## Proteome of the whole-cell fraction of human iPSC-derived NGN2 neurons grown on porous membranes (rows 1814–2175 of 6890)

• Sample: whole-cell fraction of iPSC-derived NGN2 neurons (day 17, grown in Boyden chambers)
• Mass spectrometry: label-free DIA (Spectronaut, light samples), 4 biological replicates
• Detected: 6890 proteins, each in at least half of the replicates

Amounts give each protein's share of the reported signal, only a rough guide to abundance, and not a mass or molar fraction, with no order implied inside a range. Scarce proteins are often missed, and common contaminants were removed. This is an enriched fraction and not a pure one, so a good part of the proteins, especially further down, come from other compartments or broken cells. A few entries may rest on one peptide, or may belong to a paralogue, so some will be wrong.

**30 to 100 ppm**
• ATP-binding cassette sub-family D member 3 (ABCD3) [usual location: peroxisome]
• Short/branched chain specific acyl-CoA dehydrogenase, mitochondrial (ACADSB) [usual location: mitochondrion]
• Acyl-coenzyme A thioesterase 8 (ACOT8) [usual location: peroxisome]
• Peroxisomal acyl-coenzyme A oxidase 3 (ACOX3) [usual location: peroxisome]
• Actin-related protein 3B (ACTR3B) [usual location: cytoplasm and cytoskeleton]
• Acylphosphatase-2 (ACYP2)
• Adenosine kinase (ADK) [usual location: nucleus and cytoplasm]
• Activity-dependent neuroprotector homeobox protein (ADNP) [usual location: nucleus and chromosome]
• Protein argonaute-1 (AGO1) [usual location: cytoplasm and p-body]
• 1-acyl-sn-glycerol-3-phosphate acyltransferase delta (AGPAT4) [usual location: endoplasmic reticulum]
• Apoptosis-inducing factor 1, mitochondrial (AIFM1) [usual location: mitochondrion and cytoplasm]
• Dol-P-Glc:Glc(2)Man(9)GlcNAc(2)-PP-Dol alpha-1,2-glucosyltransferase (ALG10/ALG10B) [usual location: endoplasmic reticulum]
• Dol-P-Man:Man(5)GlcNAc(2)-PP-Dol alpha-1,3-mannosyltransferase (ALG3) [usual location: endoplasmic reticulum]
• Alpha-1,2-mannosyltransferase ALG9 (ALG9) [usual location: endoplasmic reticulum]
• E3 ubiquitin-protein ligase AMFR (AMFR) [usual location: endoplasmic reticulum]
• Annexin A2 (ANXA2) [usual location: secreted and extracellular space]
• AP-1 complex subunit sigma-1A (AP1S1) [usual location: Golgi and cytoplasmic vesicle membrane]
• AP-3 complex subunit beta-1 (AP3B1) [usual location: cytoplasmic vesicle and clathrin-coated vesicle membrane]
• ADP-ribosylation factor 5 (ARF5) [usual location: Golgi and cytoplasm]
• Rho guanine nucleotide exchange factor 7 (ARHGEF7) [usual location: cell junction and focal adhesion]
• AT-rich interactive domain-containing protein 1A (ARID1A) [usual location: nucleus]
• Armadillo repeat-containing X-linked protein 3 (ARMCX3) [usual location: mitochondrion and cytoplasm]
• Actin-related protein 2/3 complex subunit 1B (ARPC1B) [usual location: cytoplasm and cytoskeleton]
• Beta-arrestin-1 (ARRB1) [usual location: cytoplasm and nucleus]
• Aspartyl/asparaginyl beta-hydroxylase (ASPH) [usual location: endoplasmic reticulum and sarcoplasmic reticulum membrane]
• Endoplasmic reticulum transmembrane helix translocase (ATP13A1) [usual location: endoplasmic reticulum]
• Phospholipid-transporting ATPase IA (ATP8A1) [usual location: cytoplasmic vesicle and secretory vesicle]
• Phospholipid-transporting ATPase IB (ATP8A2) [usual location: membrane and Golgi]
• Galactosylgalactosylxylosylprotein 3-beta-glucuronosyltransferase 3 (B3GAT3) [usual location: Golgi]
• Beta-1,4-glucuronyltransferase 1 (B4GAT1) [usual location: Golgi]
• Apoptosis regulator BAX (BAX) [usual location: mitochondrion and cytoplasm]
• B-cell CLL/lymphoma 7 protein family member A (BCL7A)
• Mitochondrial chaperone BCS1 (BCS1L) [usual location: mitochondrion]
• Myc box-dependent-interacting protein 1 (BIN1) [usual location: nucleus and cytoplasm]
• Bystin (BYSL) [usual location: cytoplasm and nucleus]
• Calcyclin-binding protein (CACYBP) [usual location: nucleus and cytoplasm]
• Cell adhesion molecule 1 (CADM1) [usual location: cell membrane and synapse]
• F-actin-capping protein subunit alpha-2 (CAPZA2)
• Voltage-dependent calcium channel beta subunit-associated regulatory protein (CBARP) [usual location: cytoplasmic vesicle and secretory vesicle]
• Core-binding factor subunit beta (CBFB) [usual location: nucleus]
• Chromobox protein homolog 3 (CBX3) [usual location: nucleus]
• Leukocyte surface antigen CD47 (CD47) [usual location: cell membrane]
• CD81 antigen (CD81) [usual location: cell membrane and basolateral cell membrane]
• Serine/threonine-protein kinase MRCK beta (CDC42BPB) [usual location: cytoplasm and cell membrane]
• CDK5 regulatory subunit-associated protein 3 (CDK5RAP3) [usual location: endoplasmic reticulum and cytoplasm]
• CUGBP Elav-like family member 1 (CELF1) [usual location: nucleus and cytoplasm]
• CUGBP Elav-like family member 4 (CELF4) [usual location: nucleus and cytoplasm]
• Cilia- and flagella-associated protein 20 (CFAP20) [usual location: nucleus and cytoplasm]
• Chitinase domain-containing protein 1 (CHID1) [usual location: secreted and lysosome]
• Charged multivesicular body protein 5 (CHMP5) [usual location: cytoplasm and cytosol]
• Calcineurin B homologous protein 1 (CHP1) [usual location: nucleus and cytoplasm]
• Anamorsin (CIAPIN1) [usual location: cytoplasm and nucleus]
• CLIP-associating protein 2 (CLASP2) [usual location: cytoplasm and cytoskeleton]
• Chloride intracellular channel protein 4 (CLIC4) [usual location: cytoplasm and cytoskeleton]
• Putative lipid scramblase CLPTM1 (CLPTM1) [usual location: membrane]
• Clustered mitochondria protein homolog (CLUH) [usual location: cytoplasm and cytoplasmic granule]
• N-acylneuraminate cytidylyltransferase (CMAS) [usual location: nucleus]
• Protein CMSS1 (CMSS1)
• Cap-specific mRNA (nucleoside-2'-O-)-methyltransferase 1 (CMTR1) [usual location: nucleus]
• CCR4-NOT transcription complex subunit 6-like (CNOT6L) [usual location: cytoplasm and nucleus]
• Bifunctional coenzyme A synthase (COASY) [usual location: cytoplasm and mitochondrion]
• Conserved oligomeric Golgi complex subunit 3 (COG3) [usual location: Golgi]
• Coatomer subunit gamma-1 (COPG1) [usual location: cytoplasm and Golgi]
• COP9 signalosome complex subunit 2 (COPS2) [usual location: cytoplasm and nucleus]
• COP9 signalosome complex subunit 5 (COPS5) [usual location: cytoplasm and cytosol]
• COP9 signalosome complex subunit 6 (COPS6) [usual location: nucleus and cytoplasm]
• COP9 signalosome complex subunit 7b (COPS7B) [usual location: cytoplasm and nucleus]
• COP9 signalosome complex subunit 8 (COPS8) [usual location: cytoplasm and nucleus]
• Carnitine O-palmitoyltransferase 2, mitochondrial (CPT2) [usual location: mitochondrion]
• Crk-like protein (CRKL)
• Cold shock domain-containing protein E1 (CSDE1) [usual location: cytoplasm and stress granule]
• Catenin alpha-2 (CTNNA2) [usual location: cell membrane and cytoplasm]
• Lysosomal protective protein (CTSA) [usual location: lysosome]
• NADH-cytochrome b5 reductase 2 (CYB5R2)
• CYFIP-related Rac1 interactor A (CYRIA) [usual location: membrane]
• Drebrin-like protein (DBNL) [usual location: cytoplasm and cytoskeleton]
• mRNA-decapping enzyme 1B (DCP1B) [usual location: cytoplasm and nucleus]
• Deoxyribose-phosphate aldolase (DERA) [usual location: cytoplasm and cytoplasmic granule]
• Desmin (DES) [usual location: cytoplasm and myofibril]
• DIS3-like exonuclease 2 (DIS3L2) [usual location: cytoplasm and p-body]
• DnaJ homolog subfamily B member 1 (DNAJB1) [usual location: cytoplasm and nucleus]
• DnaJ homolog subfamily C member 11 (DNAJC11) [usual location: mitochondrion]
• DnaJ homolog subfamily C member 13 (DNAJC13) [usual location: early endosome and early endosome membrane]
• DnaJ homolog subfamily C member 8 (DNAJC8) [usual location: nucleus]
• 5-hydroxymethyl-dUMP N-hydrolase (DNPH1) [usual location: cytoplasm and nucleus]
• Dedicator of cytokinesis protein 3 (DOCK3) [usual location: cytoplasm]
• Zinc finger protein ubi-d4 (DPF2) [usual location: nucleus and cytoplasm]
• Zinc finger protein DPF3 (DPF3) [usual location: nucleus]
• Developmental pluripotency-associated protein 4 (DPPA4) [usual location: nucleus]
• Deoxyuridine 5'-triphosphate nucleotidohydrolase, mitochondrial (DUT) [usual location: nucleus and mitochondrion]
• Cytoplasmic dynein 1 intermediate chain 1 (DYNC1I1) [usual location: cytoplasm and chromosome]
• Enhancer of mRNA-decapping protein 3 (EDC3) [usual location: cytoplasm and p-body]
• Ephrin-B2 (EFNB2) [usual location: cell membrane and cell junction]
• Eukaryotic translation initiation factor 1b (EIF1B)
• Eukaryotic translation initiation factor 2A (EIF2A)
• Interferon-induced, double-stranded RNA-activated protein kinase (EIF2AK2) [usual location: cytoplasm and nucleus]
• Translation initiation factor eIF2B subunit alpha (EIF2B1) [usual location: cytoplasm and cytosol]
• Translation initiation factor eIF2B subunit delta (EIF2B4) [usual location: cytoplasm and cytosol]
• Translation initiation factor eIF2B subunit epsilon (EIF2B5) [usual location: cytoplasm and cytosol]
• Eukaryotic translation initiation factor 6 (EIF6) [usual location: cytoplasm and nucleus]
• Elongator complex protein 1 (ELP1) [usual location: cytoplasm and nucleus]
• Endoplasmic reticulum membrane protein complex subunit 7 (EMC7) [usual location: endoplasmic reticulum]
• Echinoderm microtubule-associated protein-like 1 (EML1) [usual location: cytoplasm and perinuclear region]
• Exocyst complex component 5 (EXOC5) [usual location: cytoplasm and midbody]
• Exocyst complex component 7 (EXOC7) [usual location: cytoplasm and cytosol]
• Exosome complex component MTR3 (EXOSC6) [usual location: cytoplasm and nucleus]
• Exosome complex component RRP43 (EXOSC8) [usual location: cytoplasm and nucleus]
• Fatty acid-binding protein, heart (FABP3) [usual location: cytoplasm]
• FAS-associated factor 1 (FAF1) [usual location: nucleus]
• Oxaloacetate tautomerase FAHD1, mitochondrial (FAHD1) [usual location: mitochondrion and cytoplasm]
• NADPH:adrenodoxin oxidoreductase, mitochondrial (FDXR) [usual location: mitochondrion]
• FYVE, RhoGEF and PH domain-containing protein 4 (FGD4) [usual location: cytoplasm and cytoskeleton]
• Flotillin-2 (FLOT2) [usual location: cell membrane and membrane]
• Protein farnesyltransferase/geranylgeranyltransferase type-1 subunit alpha (FNTA)
• Ferritin light chain (FTL) [usual location: cytoplasmic vesicle and autophagosome]
• Alpha-ketoglutarate-dependent dioxygenase FTO (FTO) [usual location: nucleus and cytoplasm]
• Large ribosomal subunit protein mL64 (GADD45GIP1) [usual location: mitochondrion and nucleus]
• Galactokinase (GALK1)
• N-acetylgalactosamine-6-sulfatase (GALNS) [usual location: lysosome]
• H/ACA ribonucleoprotein complex subunit 1 (GAR1) [usual location: nucleus and nucleolus]
• GDP-L-fucose synthase (GFUS)
• ARF GTPase-activating protein GIT1 (GIT1) [usual location: cytoplasm and synapse]
• Glycine dehydrogenase (decarboxylating), mitochondrial (GLDC) [usual location: mitochondrion]
• Ganglioside GM2 activator (GM2A) [usual location: lysosome]
• Mannose-1-phosphate guanylyltransferase catalytic subunit beta (GMPPB) [usual location: cytoplasm]
• Guanine nucleotide-binding protein-like 3 (GNL3) [usual location: nucleus and nucleolus]
• Glucosamine-6-phosphate deaminase 1 (GNPDA1) [usual location: cytoplasm]
• Glypican-2 (GPC2) [usual location: cell membrane and secreted]
• Beta-adrenergic receptor kinase 1 (GRK2) [usual location: cytoplasm and cell membrane]
• Glutathione S-transferase Mu 3 (GSTM3) [usual location: cytoplasm]
• General transcription factor 3C polypeptide 3 (GTF3C3) [usual location: nucleus]
• Guanylate kinase (GUK1) [usual location: photoreceptor inner segment and cytoplasm]
• Histone deacetylase 1 (HDAC1) [usual location: nucleus]
• Hepatoma-derived growth factor-related protein 2 (HDGFL2) [usual location: nucleus and cytoplasm]
• Hexokinase-2 (HK2) [usual location: mitochondrion and cytoplasm]
• Hexokinase HKDC1 (HKDC1) [usual location: cytoplasm and mitochondrion]
• Signal peptide peptidase (HM13) [usual location: endoplasmic reticulum and membrane]
• Porphobilinogen deaminase (HMBS) [usual location: cytoplasm and cytosol]
• Hippocalcin-like protein 1 (HPCAL1) [usual location: membrane]
• 3-keto-steroid reductase/17-beta-hydroxysteroid dehydrogenase 7 (HSD17B7) [usual location: endoplasmic reticulum]
• Insulin-degrading enzyme (IDE) [usual location: cytoplasm and cytosol]
• Iduronate 2-sulfatase (IDS) [usual location: lysosome]
• Immunoglobulin-binding protein 1 (IGBP1) [usual location: cytoplasm]
• 2-hydroxyacyl-CoA lyase 2 (ILVBL) [usual location: endoplasmic reticulum]
• Isovaleryl-CoA dehydrogenase, mitochondrial (IVD) [usual location: mitochondrion]
• Protein IWS1 homolog (IWS1) [usual location: nucleus]
• Katanin p60 ATPase-containing subunit A-like 1 (KATNAL1) [usual location: cytoplasm and cytoskeleton]
• BTB/POZ domain-containing protein KCTD8 (KCTD8) [usual location: presynaptic cell membrane and postsynaptic cell membrane]
• ER lumen protein-retaining receptor 1 (KDELR1) [usual location: Golgi and cytoplasmic vesicle]
• Dyslexia-associated protein KIAA0319-like protein (KIAA0319L) [usual location: cytoplasmic granule membrane and Golgi]
• Importin subunit alpha-5 (KPNA1) [usual location: cytoplasm and nucleus]
• GTPase KRas (KRAS) [usual location: cell membrane and endomembrane system]
• Dolichyl-diphosphooligosaccharide--protein glycosyltransferase subunit KCP2 (KRTCAP2) [usual location: endoplasmic reticulum]
• Kinectin (KTN1) [usual location: endoplasmic reticulum]
• Kynurenine--oxoglutarate transaminase 3 (KYAT3)
• RNA polymerase-associated protein LEO1 (LEO1) [usual location: nucleus]
• Protein lin-28 homolog B (LIN28B) [usual location: nucleus and nucleolus]
• Protein lin-7 homolog A (LIN7A) [usual location: cell membrane and basolateral cell membrane]
• Lethal(2) giant larvae protein homolog 1 (LLGL1) [usual location: early endosome membrane and Golgi]
• Leucyl-cystinyl aminopeptidase (LNPEP) [usual location: cell membrane and secreted]
• Acyl-protein thioesterase 2 (LYPLA2) [usual location: cytoplasm]
• Complex III assembly factor LYRM7 (LYRM7) [usual location: mitochondrion]
• Protein LZIC (LZIC)
• Dual specificity mitogen-activated protein kinase kinase 6 (MAP2K6) [usual location: nucleus and cytoplasm]
• Mitogen-activated protein kinase kinase kinase kinase 4 (MAP4K4) [usual location: cytoplasm]
• Mitogen-activated protein kinase 3 (MAPK3) [usual location: cytoplasm and nucleus]
• Microtubule-associated protein RP/EB family member 3 (MAPRE3) [usual location: cytoplasm and cytoskeleton]
• Serine/threonine-protein kinase MARK2 (MARK2) [usual location: cell membrane and cytoplasm]
• MAP/microtubule affinity-regulating kinase 3 (MARK3) [usual location: cell membrane and cell projection]
• DNA replication licensing factor MCM4 (MCM4) [usual location: nucleus and chromosome]
• DNA replication licensing factor MCM7 (MCM7) [usual location: nucleus and chromosome]
• MTOR-associated protein MEAK7 (MEAK7) [usual location: membrane and cytoplasm]
• Methionine aminopeptidase 1 (METAP1) [usual location: cytoplasm]
• Methionine aminopeptidase 2 (METAP2) [usual location: cytoplasm]
• RNA-binding protein MEX3A (MEX3A) [usual location: cytoplasm and nucleus]
• MOB kinase activator 2 (MOB2) [usual location: nucleus and cytoplasm]
• U3 small nucleolar ribonucleoprotein protein MPP10 (MPHOSPH10) [usual location: nucleus and nucleolus]
• 3-mercaptopyruvate sulfurtransferase (MPST) [usual location: cytoplasm and mitochondrion]
• Large ribosomal subunit protein bL21m (MRPL21) [usual location: mitochondrion]
• Large ribosomal subunit protein uL24m (MRPL24) [usual location: mitochondrion]
• Large ribosomal subunit protein mL37 (MRPL37) [usual location: mitochondrion]
• Large ribosomal subunit protein mL43 (MRPL43) [usual location: mitochondrion]
• Large ribosomal subunit protein mL44 (MRPL44) [usual location: mitochondrion]
• Small ribosomal subunit protein bS16m (MRPS16) [usual location: mitochondrion]
• Small ribosomal subunit protein uS17m (MRPS17) [usual location: mitochondrion]
• Small ribosomal subunit protein uS2m (MRPS2) [usual location: mitochondrion]
• Small ribosomal subunit protein bS1m (MRPS28) [usual location: mitochondrion]
• Small ribosomal subunit protein uS9m (MRPS9) [usual location: mitochondrion]
• Metastasis-associated protein MTA1 (MTA1) [usual location: nucleus and cytoplasm]
• Microtubule cross-linking factor 3 (MTCL3) [usual location: membrane]
• Myotrophin (MTPN) [usual location: cytoplasm and nucleus]
• Metaxin-1 (MTX1) [usual location: membrane and mitochondrion]
• Myb-binding protein 1A (MYBBP1A) [usual location: cytoplasm and nucleus]
• Myeloid-derived growth factor (MYDGF) [usual location: secreted and endoplasmic reticulum]
• N-alpha-acetyltransferase 15, NatA auxiliary subunit (NAA15) [usual location: cytoplasm and nucleus]
• N-alpha-acetyltransferase 50 (NAA50) [usual location: cytoplasm and nucleus]
• NEDD8-activating enzyme E1 regulatory subunit (NAE1) [usual location: cell membrane]
• Beta-soluble NSF attachment protein (NAPB) [usual location: membrane]
• NAD(P)H-hydrate epimerase (NAXE) [usual location: mitochondrion and secreted]
• Neurobeachin (NBEA) [usual location: cytoplasm and membrane]
• Protein NDRG4 (NDRG4) [usual location: cytoplasm and cytosol]
• NADH dehydrogenase [ubiquinone] 1 alpha subcomplex subunit 5 (NDUFA5) [usual location: mitochondrion]
• NADH dehydrogenase [ubiquinone] 1 beta subcomplex subunit 5, mitochondrial (NDUFB5) [usual location: mitochondrion]
• NADH dehydrogenase [ubiquinone] 1 beta subcomplex subunit 7 (NDUFB7) [usual location: mitochondrion]
• N-terminal EF-hand calcium-binding protein 2 (NECAB2) [usual location: cytoplasm and cell projection]
• Neogenin (NEO1) [usual location: cell membrane]
• Nucleolar complex protein 4 homolog (NOC4L) [usual location: nucleus and nucleolus]
• Nuclear protein localization protein 4 homolog (NPLOC4) [usual location: cytoplasm and cytosol]
• GTPase NRas (NRAS) [usual location: cell membrane and Golgi]
• Neuronal cell adhesion molecule (NRCAM) [usual location: cell membrane and cell projection]
• Diphosphoinositol polyphosphate phosphohydrolase 1 (NUDT3) [usual location: cytoplasm and nucleus]
• Nuclear pore complex protein Nup107 (NUP107) [usual location: nucleus and nuclear pore complex]
• Nuclear pore complex protein Nup133 (NUP133) [usual location: nucleus and nuclear pore complex]
• Nuclear pore membrane glycoprotein 210 (NUP210) [usual location: nucleus and nuclear pore complex]
• OCIA domain-containing protein 2 (OCIAD2) [usual location: endosome and mitochondrion]
• Protein O-GlcNAcase (OGA) [usual location: nucleus and cytoplasm]
• Phosphofurin acidic cluster sorting protein 2 (PACS2) [usual location: endoplasmic reticulum and mitochondrion]
• RNA polymerase II-associated factor 1 homolog (PAF1) [usual location: nucleus]
• Serine/threonine-protein kinase PAK 3 (PAK3) [usual location: cytoplasm]
• 4'-phosphopantetheine phosphatase (PANK4) [usual location: cytoplasm]
• Bifunctional 3'-phosphoadenosine 5'-phosphosulfate synthase 1 (PAPSS1)
• Poly [ADP-ribose] polymerase 1 (PARP1) [usual location: chromosome and nucleus]
• Protein PAXX (PAXX) [usual location: nucleus and chromosome]
• Protein PBDC1 (PBDC1)
• Protein polybromo-1 (PBRM1) [usual location: nucleus]
• Poly(rC)-binding protein 4 (PCBP4) [usual location: cytoplasm]
• Pyruvate dehydrogenase protein X component, mitochondrial (PDHX) [usual location: mitochondrion]
• Protein pelota homolog (PELO) [usual location: cytoplasm]
• Peroxisomal membrane protein 11B (PEX11B) [usual location: peroxisome]
• Prefoldin subunit 4 (PFDN4) [usual location: nucleus and cytoplasm]
• GPI-anchor transamidase component PIGU (PIGU) [usual location: endoplasmic reticulum]
• Phospholipase A-2-activating protein (PLAA) [usual location: nucleus and cytoplasm]
• 1-phosphatidylinositol 4,5-bisphosphate phosphodiesterase gamma-1 (PLCG1) [usual location: cell projection and lamellipodium]
• Inactive phospholipase C-like protein 1 (PLCL1) [usual location: cytoplasm]
• Pleckstrin homology domain-containing family A member 6 (PLEKHA6)
• Phosphomevalonate kinase (PMVK) [usual location: cytoplasm and cytosol]
• Pinin (PNN) [usual location: nucleus and cell junction]
• Protein O-glucosyltransferase 1 (POGLUT1) [usual location: endoplasmic reticulum]
• DNA-directed RNA polymerase I subunit RPA43 (POLR1F) [usual location: nucleus and nucleolus]
• DNA-directed RNA polymerase I subunit RPA34 (POLR1G) [usual location: nucleus and nucleolus]
• DNA-directed RNA polymerases I, II, and III subunit RPABC5 (POLR2L) [usual location: nucleus and nucleolus]
• Liprin-alpha-2 (PPFIA2) [usual location: cytoplasm and cell surface]
• Peptidyl-prolyl cis-trans isomerase D (PPID) [usual location: cytoplasm and nucleus]
• Peptidyl-prolyl cis-trans isomerase G (PPIG) [usual location: nucleus]
• Protein phosphatase inhibitor 2 (PPP1R2)
• Serine/threonine-protein phosphatase 6 catalytic subunit (PPP6C) [usual location: mitochondrion and cytoplasm]
• Lysosomal Pro-X carboxypeptidase (PRCP) [usual location: lysosome]
• Protein kinase C alpha type (PRKCA) [usual location: cytoplasm and cell membrane]
• U4/U6 small nuclear ribonucleoprotein Prp4 (PRPF4) [usual location: nucleus]
• Ribose-phosphate pyrophosphokinase 1 (PRPS1)
• Prosaposin (PSAP) [usual location: lysosome and secreted]
• Proteasome activator complex subunit 1 (PSME1)
• Focal adhesion kinase 1 (PTK2) [usual location: cell junction and focal adhesion]
• Tyrosine-protein phosphatase non-receptor type 11 (PTPN11) [usual location: cytoplasm and nucleus]
• Peptidyl-tRNA hydrolase 2, mitochondrial (PTRH2) [usual location: mitochondrion]
• Pumilio homolog 1 (PUM1) [usual location: cytoplasm and p-body]
• Periodic tryptophan protein 1 homolog (PWP1) [usual location: nucleus and nucleolus]
• Ras-related protein Rab-5A (RAB5A) [usual location: cell membrane and early endosome membrane]
• UV excision repair protein RAD23 homolog B (RAD23B) [usual location: nucleus and cytoplasm]
• Ras-related protein Rap-2b (RAP2B) [usual location: recycling endosome membrane]
• Ribokinase (RBKS) [usual location: cytoplasm and nucleus]
• RNA-binding protein 12B (RBM12B)
• Retinol-binding protein 1 (RBP1) [usual location: cytoplasm and lipid droplet]
• Retinol dehydrogenase 11 (RDH11) [usual location: endoplasmic reticulum]
• Receptor expression-enhancing protein 1 (REEP1) [usual location: membrane and mitochondrion]
• Reticulophagy regulator 3 (RETREG3) [usual location: endoplasmic reticulum]
• Man(5)GlcNAc(2)-PP-dolichol translocation protein RFT1 (RFT1) [usual location: endoplasmic reticulum]
• Chaperone Ric-8A (RIC8A) [usual location: cytoplasm and cell cortex]
• E3 ubiquitin-protein ligase RING2 (RNF2) [usual location: nucleus and cytoplasm]
• RNA-binding protein with serine-rich domain 1 (RNPS1) [usual location: nucleus and cytoplasm]
• Large ribosomal subunit protein eL36 (RPL36) [usual location: cytoplasm and cytosol]
• Ribosomal RNA-processing protein 7 homolog A (RRP7A) [usual location: nucleus and nucleolus]
• U3 small nucleolar RNA-interacting protein 2 (RRP9) [usual location: nucleus and nucleolus]
• SUMO-activating enzyme subunit 1 (SAE1) [usual location: nucleus]
• SAM domain-containing protein SAMSN-1 (SAMSN1) [usual location: nucleus and cytoplasm]
• Syntenin-1 (SDCBP) [usual location: cell junction and focal adhesion]
• Protein transport protein Sec24A (SEC24A) [usual location: cytoplasmic vesicle and copii-coated vesicle membrane]
• Translocation protein SEC63 homolog (SEC63) [usual location: endoplasmic reticulum]
• Septin-6 (SEPTIN6) [usual location: cytoplasm and cytoskeleton]
• Serpin B9 (SERPINB9) [usual location: cytoplasm]
• SEC14 domain and spectrin repeat-containing protein 1 (SESTD1)
• Actin-histidine N-methyltransferase (SETD3) [usual location: cytoplasm and nucleus]
• Splicing factor 3B subunit 1 (SF3B1) [usual location: nucleus]
• SH3 and PX domain-containing protein 2B (SH3PXD2B) [usual location: cytoplasm and cell projection]
• Leucine-rich repeat protein SHOC-2 (SHOC2) [usual location: cytoplasm and nucleus]
• Shootin-1 (SHTN1) [usual location: perikaryon and cell projection]
• NAD-dependent protein deacetylase sirtuin-3, mitochondrial (SIRT3) [usual location: mitochondrion]
• Solute carrier family 12 member 2 (SLC12A2) [usual location: basolateral cell membrane]
• Solute carrier family 25 member 33 (SLC25A33) [usual location: mitochondrion]
• SLC35A4 upstream open reading frame protein (SLC35A4) [usual location: mitochondrion]
• Zinc transporter ZIP10 (SLC39A10) [usual location: cell membrane and apical cell membrane]
• Kanadaptin (SLC4A1AP) [usual location: nucleus and cytoplasm]
• Large neutral amino acids transporter small subunit 1 (SLC7A5) [usual location: apical cell membrane and cell membrane]
• SAFB-like transcription modulator (SLTM) [usual location: nucleus]
• Mothers against decapentaplegic homolog 4 (SMAD4) [usual location: cytoplasm and nucleus]
• Stromal membrane-associated protein 1 (SMAP1) [usual location: cell membrane]
• SWI/SNF-related matrix-associated actin-dependent regulator of chromatin subfamily A member 5 (SMARCA5) [usual location: nucleus and chromosome]
• SWI/SNF-related matrix-associated actin-dependent regulator of chromatin subfamily D member 1 (SMARCD1) [usual location: nucleus]
• SWI/SNF-related matrix-associated actin-dependent regulator of chromatin subfamily D member 3 (SMARCD3) [usual location: nucleus]
• Structural maintenance of chromosomes protein 1A (SMC1A) [usual location: nucleus and chromosome]
• Histone-lysine N-methyltransferase SMYD3 (SMYD3) [usual location: cytoplasm and nucleus]
• Sorting nexin-30 (SNX30) [usual location: early endosome membrane]
• Sortilin (SORT1) [usual location: Golgi and endosome membrane]
• Cytospin-A (SPECC1L) [usual location: cytoplasm and cytoskeleton]
• Sperm microtubule associated protein 2 (SPMAP2) [usual location: nucleus]
• SPRY domain-containing protein 7 (SPRYD7)
• Proto-oncogene tyrosine-protein kinase Src (SRC) [usual location: cell membrane and mitochondrion]
• Signal recognition particle subunit SRP54 (SRP54) [usual location: nucleus and cytoplasm]
• Signal recognition particle receptor subunit alpha (SRPRA) [usual location: endoplasmic reticulum]
• Serine/arginine-rich splicing factor 6 (SRSF6) [usual location: nucleus]
• Striatin-3 (STRN3) [usual location: cytoplasm and membrane]
• Nesprin-1 (SYNE1) [usual location: nucleus and cytoplasm]
• TBC1 domain family member 17 (TBC1D17) [usual location: cytoplasmic vesicle and autophagosome]
• Tubulin-folding cofactor B (TBCB) [usual location: cytoplasm and cytoskeleton]
• Telomeric repeat-binding factor 2 (TERF2) [usual location: nucleus and chromosome]
• Transcription factor A, mitochondrial (TFAM) [usual location: mitochondrion]
• Alpha-globin transcription factor CP2 (TFCP2) [usual location: nucleus]
• Transferrin receptor protein 1 (TFRC) [usual location: cell membrane and melanosome]
• Transducin-like enhancer protein 1 (TLE1) [usual location: nucleus]
• Delta(14)-sterol reductase TM7SF2 (TM7SF2) [usual location: microsome membrane and endoplasmic reticulum]
• Calcium load-activated calcium channel (TMCO1) [usual location: endoplasmic reticulum and Golgi]
• Transmembrane emp24 domain-containing protein 5 (TMED5) [usual location: endoplasmic reticulum and Golgi]
• Transmembrane protein 106B (TMEM106B) [usual location: late endosome membrane and lysosome]
• Transmembrane protein 256 (TMEM256) [usual location: membrane]
• Transmembrane protein 74B (TMEM74B) [usual location: membrane]
• Tropomodulin-2 (TMOD2) [usual location: cytoplasm and cytoskeleton]
• Thymosin beta-10 (TMSB10) [usual location: cytoplasm and cytoskeleton]
• Transportin-3 (TNPO3) [usual location: nucleus and cytoplasm]
• Torsin-1A-interacting protein 1 (TOR1AIP1) [usual location: nucleus]
• Transcription intermediary factor 1-alpha (TRIM24) [usual location: nucleus and cytoplasm]
• E3 ubiquitin-protein ligase TRIM32 (TRIM32) [usual location: cytoplasm and mitochondrion]
• E3 ubiquitin-protein ligase TRIM33 (TRIM33) [usual location: nucleus]
• U5 small nuclear ribonucleoprotein TSSC4 (TSSC4) [usual location: nucleus and cytoplasm]
• Titin (TTN) [usual location: cytoplasm and nucleus]
• Dolichyl-diphosphooligosaccharide--protein glycosyltransferase subunit TUSC3 (TUSC3) [usual location: endoplasmic reticulum]
• Splicing factor U2AF 35 kDa subunit (U2AF1) [usual location: nucleus]
• NEDD8-activating enzyme E1 catalytic subunit (UBA3)
• Ubiquitin-conjugating enzyme E2 D3 (UBE2D3) [usual location: cell membrane and endosome membrane]
• NEDD8-conjugating enzyme Ubc12 (UBE2M)
• Nucleolar transcription factor 1 (UBTF) [usual location: nucleus and nucleolus]
• Ubiquitin-fold modifier-conjugating enzyme 1 (UFC1)
• UDP-glucose 6-dehydrogenase (UGDH)
• Protein unc-119 homolog B (UNC119B) [usual location: cell projection and cilium]
• Ubiquitin carboxyl-terminal hydrolase 24 (USP24)
• Ubiquitin carboxyl-terminal hydrolase 47 (USP47) [usual location: cytoplasm]
• Ubiquitin carboxyl-terminal hydrolase 9X (USP9X) [usual location: cytoplasm and cytosol]
• U3 small nucleolar RNA-associated protein 4 homolog (UTP4) [usual location: nucleus and nucleolus]
• Protein VAC14 homolog (VAC14) [usual location: endosome membrane and microsome membrane]
• Vacuolar protein sorting-associated protein 18 homolog (VPS18) [usual location: late endosome membrane and lysosome]
• Vacuolar protein sorting-associated protein 33A (VPS33A) [usual location: cytoplasmic vesicle and late endosome membrane]
• Vacuolar protein-sorting-associated protein 36 (VPS36) [usual location: cytoplasm and endosome]
• von Willebrand factor A domain-containing protein 5A (VWA5A)
• Actin nucleation-promoting factor WASL (WASL) [usual location: cytoplasm and cytoskeleton]
• pre-mRNA 3' end processing protein WDR33 (WDR33) [usual location: nucleus]
• WD repeat-containing protein 91 (WDR91) [usual location: early endosome membrane and late endosome membrane]
• Exportin-7 (XPO7) [usual location: cytoplasm and nucleus]
• Protein YIPF5 (YIPF5) [usual location: endoplasmic reticulum and Golgi]
• Zinc finger C2HC domain-containing protein 1A (ZC2HC1A)
• Zinc finger CCCH domain-containing protein 11A (ZC3H11A) [usual location: nucleus]
• Zinc finger C3HC-type protein 1 (ZC3HC1) [usual location: nucleus]
• Zinc finger RNA-binding protein (ZFR) [usual location: nucleus and cytoplasm]
• Zinc finger protein 579 (ZNF579) [usual location: nucleus]